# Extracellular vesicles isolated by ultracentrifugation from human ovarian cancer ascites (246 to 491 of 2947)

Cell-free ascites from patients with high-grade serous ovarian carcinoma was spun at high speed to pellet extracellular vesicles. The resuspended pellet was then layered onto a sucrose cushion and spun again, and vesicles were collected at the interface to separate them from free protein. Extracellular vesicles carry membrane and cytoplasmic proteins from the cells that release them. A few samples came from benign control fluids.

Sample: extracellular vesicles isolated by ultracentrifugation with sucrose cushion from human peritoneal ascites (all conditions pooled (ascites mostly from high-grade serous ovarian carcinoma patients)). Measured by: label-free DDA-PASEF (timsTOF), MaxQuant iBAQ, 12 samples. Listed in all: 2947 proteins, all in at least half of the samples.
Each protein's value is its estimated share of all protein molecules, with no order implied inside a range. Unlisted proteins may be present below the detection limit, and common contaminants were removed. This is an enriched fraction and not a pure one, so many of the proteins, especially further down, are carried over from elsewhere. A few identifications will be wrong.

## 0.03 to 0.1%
gene,accession,name,annotated_in
ANK1,P16157,Ankyrin-1,cytoplasm and cytoskeleton
APMAP,Q9HDC9,Adipocyte plasma membrane-associated protein,membrane
APOB,P04114,Apolipoprotein B-100,cytoplasm and secreted
ARF6,P62330,ADP-ribosylation factor 6,cytoplasm and cytosol
ARHGDIA,P52565,Rho GDP-dissociation inhibitor 1,cytoplasm
ARPC1B,O15143,Actin-related protein 2/3 complex subunit 1B,cytoplasm and cytoskeleton
ARPC4,P59998,Actin-related protein 2/3 complex subunit 4,cytoplasm and cytoskeleton
ATL3,Q6DD88,Atlastin-3,endoplasmic reticulum
ATP1B1,P05026,Sodium/potassium-transporting ATPase subunit beta-1,cell membrane and apical cell membrane
ATP2A2,P16615,Sarcoplasmic/endoplasmic reticulum calcium ATPase 2,endoplasmic reticulum and sarcoplasmic reticulum membrane
C1S,P09871,Complement C1s subcomponent,secreted and cell surface
C5,P01031,Complement C5,secreted and target cell membrane
C8A,P07357,Complement component C8 alpha chain,secreted and target cell membrane
CALU,O43852,Calumenin,endoplasmic reticulum and Golgi
CAMP,P49913,Cathelicidin antimicrobial peptide,secreted and vesicle
CAPNS1,P04632,Calpain small subunit 1,cytoplasm and cell membrane
CD44,P16070,CD44 antigen,cell membrane and cell projection
CD82,P27701,CD82 antigen,cell membrane and cytoplasmic vesicle
CD99,P14209,CD99 antigen,membrane
CLIC5,Q9NZA1,Chloride intracellular channel protein 5,cytoplasm and cytoskeleton
CNP,P09543,"2',3'-cyclic-nucleotide 3'-phosphodiesterase",membrane and melanosome
COMT,P21964,Catechol O-methyltransferase,cytoplasm and cell membrane
CRYAB,P02511,Alpha-crystallin B chain,cytoplasm and nucleus
CTNNA1,P35221,Catenin alpha-1,cytoplasm and cytoskeleton
CYB5A,P00167,Cytochrome b5,endoplasmic reticulum and microsome membrane
DPP4,P27487,Dipeptidyl peptidase 4,secreted and cell membrane
EEF2,P13639,Elongation factor 2,cytoplasm and nucleus
EHD1,Q9H4M9,EH domain-containing protein 1,recycling endosome membrane and early endosome membrane
EIF5A/EIF5AL1,P63241,Eukaryotic translation initiation factor 5A-1,cytoplasm and nucleus
EPHX1,P07099,Epoxide hydrolase 1,microsome membrane and endoplasmic reticulum
ERGIC1,Q969X5,Endoplasmic reticulum-Golgi intermediate compartment protein 1,endoplasmic reticulum and Golgi
FCGR2B/FCGR2C,P31994,Low affinity immunoglobulin gamma Fc region receptor II-b,cell membrane
FCN2,Q15485,Ficolin-2,secreted
FLNA,P21333,Filamin-A,cytoplasm and cell cortex
FLOT1,O75955,Flotillin-1,cell membrane and endosome
GANAB,Q14697,Neutral alpha-glucosidase AB,endoplasmic reticulum and Golgi
GLIPR2,Q9H4G4,Golgi-associated plant pathogenesis-related protein 1,Golgi
GNAI3,P08754,Guanine nucleotide-binding protein G(i) subunit alpha-3,cytoplasm and cell membrane
GNAS,Q5JWF2,Guanine nucleotide-binding protein G(s) subunit alpha isoforms XLas,cell membrane and apical cell membrane
GNB4,Q9HAV0,Guanine nucleotide-binding protein subunit beta-4,
HSD17B12,Q53GQ0,Very-long-chain 3-oxoacyl-CoA reductase,endoplasmic reticulum
IGHV3-21,A0A0B4J1V1,Immunoglobulin heavy variable 3-21,secreted and cell membrane
IGKV1-8/IGKV1-9,A0A0C4DH67,Immunoglobulin kappa variable 1-8,secreted and cell membrane
IGKV2-24/IGKV2D-24,A0A0C4DH68,Immunoglobulin kappa variable 2-24,secreted and cell membrane
IGKV3-11/IGKV3D-11,P04433,Immunoglobulin kappa variable 3-11,secreted and cell membrane
IGLV1-40,P01703,Immunoglobulin lambda variable 1-40,secreted and cell membrane
IQGAP1,P46940,Ras GTPase-activating-like protein IQGAP1,cell membrane and nucleus
ITGAM,P11215,Integrin alpha-M,cell membrane and membrane raft
ITGB1,P05556,Integrin beta-1,cell membrane and cell projection
ITGB2,P05107,Integrin beta-2,cell membrane and membrane raft
ITIH2,P19823,Inter-alpha-trypsin inhibitor heavy chain H2,secreted
KLKB1,P03952,Plasma kallikrein,secreted
KRT8,P05787,"Keratin, type II cytoskeletal 8",cytoplasm and nucleus
LRG1,P02750,Leucine-rich alpha-2-glycoprotein,secreted
LRRN4,Q8WUT4,Leucine-rich repeat neuronal protein 4,membrane
LUM,P51884,Lumican,secreted and extracellular space
M6PR,P20645,Cation-dependent mannose-6-phosphate receptor,lysosome
MYH9,P35579,Myosin-9,cytoplasm and cytoskeleton
MYL12B/MYL12A,O14950,Myosin regulatory light chain 12B,
NAMPT,P43490,Nicotinamide phosphoribosyltransferase,nucleus and cytoplasm
NNMT,P40261,Nicotinamide N-methyltransferase,cytoplasm
NUCB2,P80303,Nucleobindin-2,Golgi and membrane
PDIA6,Q15084,Protein disulfide-isomerase A6,endoplasmic reticulum and cell membrane
PLP2,Q04941,Proteolipid protein 2,membrane
PPP1CB,P62140,Serine/threonine-protein phosphatase PP1-beta catalytic subunit,cytoplasm and nucleus
PRDX2,P32119,Peroxiredoxin-2,cytoplasm
PRKCSH,P14314,Glucosidase 2 subunit beta,endoplasmic reticulum
RAB10,P61026,Ras-related protein Rab-10,cytoplasmic vesicle membrane and Golgi
RAB1A,P62820,Ras-related protein Rab-1A,Golgi and endoplasmic reticulum
RAB5C,P51148,Ras-related protein Rab-5C,cell membrane and early endosome membrane
RAB7A,P51149,Ras-related protein Rab-7a,cytoplasmic vesicle and phagosome membrane
RAP2B,P61225,Ras-related protein Rap-2b,recycling endosome membrane
RHOG,P84095,Rho-related GTP-binding protein RhoG,cell membrane
RPL15,P61313,Large ribosomal subunit protein eL15,cytoplasm
RPL7A,P62424,Large ribosomal subunit protein eL8,cytoplasm
RPS11,P62280,Small ribosomal subunit protein uS17,cytoplasm and nucleus
RRAS,P10301,Ras-related protein R-Ras,cell membrane
S100A13,Q99584,Protein S100-A13,cytoplasm and secreted
SAA1,P0DJI8,Serum amyloid A-1 protein,secreted
SEPTIN2,Q15019,Septin-2,cytoplasm and cytoskeleton
TMED1,Q13445,Transmembrane emp24 domain-containing protein 1,cell membrane and endoplasmic reticulum
TMEM205,Q6UW68,Transmembrane protein 205,membrane
TMEM43,Q9BTV4,Transmembrane protein 43,endoplasmic reticulum and nucleus
TSPAN1,O60635,Tetraspanin-1,cell membrane and lysosome
TUBB,P07437,Tubulin beta chain,cytoplasm and cytoskeleton
VAMP3,Q15836,Vesicle-associated membrane protein 3,early endosome membrane and recycling endosome membrane
VAMP8,Q9BV40,Vesicle-associated membrane protein 8,lysosome and early endosome membrane
VAPA,Q9P0L0,Vesicle-associated membrane protein-associated protein A,endoplasmic reticulum and cell membrane
VAT1,Q99536,Synaptic vesicle membrane protein VAT-1 homolog,cytoplasm and mitochondrion
YWHAH,Q04917,14-3-3 protein eta,

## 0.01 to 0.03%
gene_name,accession,protein_name,annotated_in
ACTR2,P61160,Actin-related protein 2,cytoplasm and cytoskeleton
ADH1B/ADH1A,P00325,All-trans-retinol dehydrogenase [NAD(+)] ADH1B,cytoplasm
AGT,P01019,Angiotensinogen,secreted
AHCY,P23526,Adenosylhomocysteinase,cytoplasm and melanosome
ALDH1A1,P00352,Aldehyde dehydrogenase 1A1,cytoplasm and cytosol
ALPL,P05186,"Alkaline phosphatase, tissue-nonspecific isozyme",cell membrane and extracellular vesicle membrane
AMBP,P02760,Protein AMBP,secreted and endoplasmic reticulum
AP2B1,P63010,AP-2 complex subunit beta,cell membrane and membrane
APCS,P02743,Serum amyloid P-component,secreted
APOA4,P06727,Apolipoprotein A-IV,secreted
APOC2,P02655,Apolipoprotein C-II,secreted
APOD,P05090,Apolipoprotein D,secreted
APOL1,O14791,Apolipoprotein L1,secreted
ARHGDIB,P52566,Rho GDP-dissociation inhibitor 2,cytoplasm and cytosol
ARPC2,O15144,Actin-related protein 2/3 complex subunit 2,cytoplasm and cytoskeleton
ATP1B3,P54709,Sodium/potassium-transporting ATPase subunit beta-3,apical cell membrane and basolateral cell membrane
BST1,Q10588,ADP-ribosyl cyclase/cyclic ADP-ribose hydrolase 2,cell membrane
C6,P13671,Complement component C6,secreted and target cell membrane
C7,P10643,Complement component C7,secreted and target cell membrane
CALB2,P22676,Calretinin,synapse and cell projection
CAP1,Q01518,Adenylyl cyclase-associated protein 1,cell membrane
CAPZA2,P47755,F-actin-capping protein subunit alpha-2,
CAPZB,P47756,F-actin-capping protein subunit beta,cytoplasm and cytoskeleton
CAT,P04040,Catalase,peroxisome
CAV2,P51636,Caveolin-2,nucleus and cytoplasm
CD151,P48509,CD151 antigen,cell membrane
CD163,Q86VB7,Scavenger receptor cysteine-rich type 1 protein M130,secreted and cell membrane
CDC42SE1,Q9NRR8,CDC42 small effector protein 1,cytoplasm and cytoskeleton
CHP1,Q99653,Calcineurin B homologous protein 1,nucleus and cytoplasm
CLDN3,O15551,Claudin-3,cell junction and tight junction
COPA,P53621,Coatomer subunit alpha,cytoplasm and Golgi
CORO1A,P31146,Coronin-1A,cytoplasm and cytoskeleton
CPNE3,O75131,Copine-3,nucleus and cytoplasm
CRABP2,P29373,Cellular retinoic acid-binding protein 2,cytoplasm and endoplasmic reticulum
CRIP2,P52943,Cysteine-rich protein 2,
CRP,P02741,C-reactive protein,secreted
CTNNB1,P35222,Catenin beta-1,cytoplasm and nucleus
CTNND1,O60716,Catenin delta-1,cell junction and adherens junction
CYBRD1,Q53TN4,Plasma membrane ascorbate-dependent reductase CYBRD1,cell membrane and apical cell membrane
DDOST,P39656,Dolichyl-diphosphooligosaccharide--protein glycosyltransferase 48 kDa subunit,endoplasmic reticulum
DEFA3/DEFA1,P59666,Neutrophil defensin 3,secreted
DYNLL1,P63167,"Dynein light chain 1, cytoplasmic",cytoplasm and cytoskeleton
EPB42,P16452,Protein 4.2,cell membrane and cytoplasm
FCGR2A,P12318,Low affinity immunoglobulin gamma Fc region receptor II-a,cell membrane
FCGRT,P55899,IgG receptor FcRn large subunit p51,cell membrane and endosome membrane
FLOT2,Q14254,Flotillin-2,cell membrane and membrane
FOLR2,P14207,Folate receptor beta,cell membrane and secreted
GCA,P28676,Grancalcin,cytoplasm and cytoplasmic granule membrane
GLUL,P15104,Glutamine synthetase,cytoplasm and cytosol
GNA11,P29992,Guanine nucleotide-binding protein subunit alpha-11,cell membrane and cytoplasm
GNA13,Q14344,Guanine nucleotide-binding protein subunit alpha-13,cell membrane and melanosome
GNAQ,P50148,Guanine nucleotide-binding protein G(q) subunit alpha,cell membrane and Golgi
GNG10,P50151,Guanine nucleotide-binding protein G(I)/G(S)/G(O) subunit gamma-10,cell membrane
GYPC/CNTNAP2,P04921,Glycophorin-C,cell membrane
H3-3A,P84243,Histone H3.3,nucleus and chromosome
H3C1/H3-4/H3-5,P68431,Histone H3.1,nucleus and chromosome
HABP2,Q14520,Factor VII-activating protease,secreted
HLA-DPA1,P20036,"HLA class II histocompatibility antigen, DP alpha 1 chain",cell membrane and endoplasmic reticulum
IGHA2,P01877,Immunoglobulin heavy constant alpha 2,secreted and cell membrane
IGHV3-15,A0A0B4J1V0,Immunoglobulin heavy variable 3-15,secreted and cell membrane
IGHV3-72,A0A0B4J1Y9,Immunoglobulin heavy variable 3-72,secreted and cell membrane
IGKV1-16,P04430,Immunoglobulin kappa variable 1-16,secreted and cell membrane
IGKV1-17,P01599,Immunoglobulin kappa variable 1-17,secreted and cell membrane
IGKV1D-39/IGKV1-39,P04432,Immunoglobulin kappa variable 1D-39,secreted and cell membrane
IGKV3-15,P01624,Immunoglobulin kappa variable 3-15,secreted and cell membrane
IGLV10-54,A0A075B6I4,Immunoglobulin lambda variable 10-54,secreted and cell membrane
IGLV2-23,P01705,Immunoglobulin lambda variable 2-23,secreted and cell membrane
IGLV3-19,P01714,Immunoglobulin lambda variable 3-19,secreted and cell membrane
IGLV3-21,P80748,Immunoglobulin lambda variable 3-21,secreted and cell membrane
ILVBL,A1L0T0,2-hydroxyacyl-CoA lyase 2,endoplasmic reticulum
ITIH1,P19827,Inter-alpha-trypsin inhibitor heavy chain H1,secreted
JUP,P14923,Junction plakoglobin,cell junction and adherens junction
KCTD12,Q96CX2,BTB/POZ domain-containing protein KCTD12,presynaptic cell membrane and postsynaptic cell membrane
KNG1,P01042,Kininogen-1,secreted and extracellular space
KRAS,P01116,GTPase KRas,cell membrane and endomembrane system
KRT19,P08727,"Keratin, type I cytoskeletal 19",
LCP1,P13796,Plastin-2,cytoplasm and cytoskeleton
LGALS3,P17931,Galectin-3,cytoplasm and nucleus
LTF,P02788,Lactotransferrin,secreted and cytoplasmic granule
MARCKSL1,P49006,MARCKS-related protein,cytoplasm and cytoskeleton
MDH1,P40925,"Malate dehydrogenase, cytoplasmic",cytoplasm and cytosol
MELTF,P08582,Melanotransferrin,cell membrane
MFAP4,P55083,Microfibril-associated glycoprotein 4,secreted and extracellular space
MYO1C,O00159,Unconventional myosin-Ic,cytoplasm and nucleus
MYOF,Q9NZM1,Myoferlin,cell membrane and nucleus
NT5E,P21589,5'-nucleotidase,cell membrane
NUCB1,Q02818,Nucleobindin-1,Golgi and cytoplasm
PARK7,Q99497,Parkinson disease protein 7,cell membrane and cytoplasm
PDCD6IP,Q8WUM4,Programmed cell death 6-interacting protein,cytoplasm and cytosol
PDIA4,P13667,Protein disulfide-isomerase A4,endoplasmic reticulum and melanosome
PLAUR,Q03405,Urokinase plasminogen activator surface receptor,cell membrane and cell projection
PLSCR3,Q9NRY6,Phospholipid scramblase 3,mitochondrion and nucleus
PLTP,P55058,Phospholipid transfer protein,secreted and nucleus
PLXNB2,O15031,Plexin-B2,cell membrane
PON1,P27169,Serum paraoxonase/arylesterase 1,secreted and extracellular space
PON2,Q15165,Serum paraoxonase/arylesterase 2,membrane
PPA1,Q15181,Inorganic pyrophosphatase,cytoplasm
PRDX4,Q13162,Peroxiredoxin-4,cytoplasm and endoplasmic reticulum
PROCR,Q9UNN8,Endothelial protein C receptor,membrane
PSMA2,P25787,Proteasome subunit alpha type-2,cytoplasm and nucleus
PSMB3,P49720,Proteasome subunit beta type-3,cytoplasm and nucleus
PTGFRN,Q9P2B2,Prostaglandin F2 receptor negative regulator,endoplasmic reticulum and Golgi
PTMA,P06454,Prothymosin alpha,nucleus
RAB11B,Q15907,Ras-related protein Rab-11B,recycling endosome membrane and cytoplasmic vesicle
RAB14,P61106,Ras-related protein Rab-14,recycling endosome and early endosome membrane
RAB2A,P61019,Ras-related protein Rab-2A,endoplasmic reticulum and melanosome
RAC2,P15153,Ras-related C3 botulinum toxin substrate 2,cytoplasm
RALA,P11233,Ras-related protein Ral-A,cell membrane and cleavage furrow
RAN,P62826,GTP-binding nuclear protein Ran,nucleus and cytoplasm
RAP1A,P62834,Ras-related protein Rap-1A,cell membrane and cytoplasm
RAP2C,Q9Y3L5,Ras-related protein Rap-2c,cytoplasm and recycling endosome membrane
RCN1,Q15293,Reticulocalbin-1,endoplasmic reticulum
RDX,P35241,Radixin,cell membrane and cytoplasm
REEP5,Q00765,Receptor expression-enhancing protein 5,endoplasmic reticulum and sarcoplasmic reticulum membrane
RNH1,P13489,Ribonuclease inhibitor,cytoplasm and nucleus
RP2,O75695,Protein XRP2,cell membrane and cell projection
RPL17,P18621,Large ribosomal subunit protein uL22,cytoplasm
RPL18,Q07020,Large ribosomal subunit protein eL18,cytoplasm and cytosol
RPL30,P62888,Large ribosomal subunit protein eL30,cytoplasm
RPL32,P62910,Large ribosomal subunit protein eL32,cytoplasm
RPL38,P63173,Large ribosomal subunit protein eL38,cytoplasm
RPL6,Q02878,Large ribosomal subunit protein eL6,cytoplasm and cytosol
RPLP2,P05387,Large ribosomal subunit protein P2,
RPS4X,P62701,"Small ribosomal subunit protein eS4, X isoform",cytoplasm and nucleus
RPS5,P46782,Small ribosomal subunit protein uS7,cytoplasm and nucleus
RRAS2,P62070,Ras-related protein R-Ras2,cell membrane and Golgi
RTN4,Q9NQC3,Reticulon-4,endoplasmic reticulum and cell membrane
SCARB2,Q14108,Lysosome membrane protein 2,lysosome
SEC22B,O75396,Vesicle-trafficking protein SEC22b,endoplasmic reticulum and Golgi
SEC61A1,P61619,Protein transport protein Sec61 subunit alpha isoform 1,endoplasmic reticulum
SEPTIN7,Q16181,Septin-7,cytoplasm and chromosome
SERPIND1,P05546,Heparin cofactor 2,
SLC1A5,Q15758,Neutral amino acid transporter B(0),cell membrane and melanosome
SLC2A3/SLC2A14,P11169,"Solute carrier family 2, facilitated glucose transporter member 3",cell membrane and perikaryon
SLC34A2,O95436,Sodium-dependent phosphate transport protein 2B,apical cell membrane
SLC3A2,P08195,Amino acid transporter heavy chain SLC3A2,apical cell membrane and cell membrane
SLC44A2,Q8IWA5,Choline transporter-like protein 2,cell membrane and mitochondrion
SMIM1,B2RUZ4,Small integral membrane protein 1,cell membrane
SMPDL3B,Q92485,Acid sphingomyelinase-like phosphodiesterase 3b,secreted and cell membrane
SNAP23,O00161,Synaptosomal-associated protein 23,cell membrane and synapse
SOD1,P00441,Superoxide dismutase [Cu-Zn],cytoplasm and nucleus
SPTA1,P02549,"Spectrin alpha chain, erythrocytic 1",cytoplasm and cytoskeleton
SPTB,P11277,"Spectrin beta chain, erythrocytic",cytoplasm and cytoskeleton
SRI,P30626,Sorcin,cytoplasm and sarcoplasmic reticulum membrane
TACSTD2,P09758,Tumor-associated calcium signal transducer 2,membrane
TFRC,P02786,Transferrin receptor protein 1,cell membrane and melanosome
THEM6,Q8WUY1,Protein THEM6,secreted
TKT,P29401,Transketolase,
TLN1,Q9Y490,Talin-1,cell projection and ruffle membrane
TMED9,Q9BVK6,Transmembrane emp24 domain-containing protein 9,endoplasmic reticulum and Golgi
TMEM167A,Q8TBQ9,Protein kish-A,Golgi
TMT1A,Q9H8H3,Thiol S-methyltransferase TMT1A,lipid droplet and endoplasmic reticulum
TMX1,Q9H3N1,Thioredoxin-related transmembrane protein 1,endoplasmic reticulum and mitochondrion
TSPAN4,O14817,Tetraspanin-4,cell membrane
VIM,P08670,Vimentin,cytoplasm and cytoskeleton
WDR1,O75083,WD repeat-containing protein 1,cytoplasm and cytoskeleton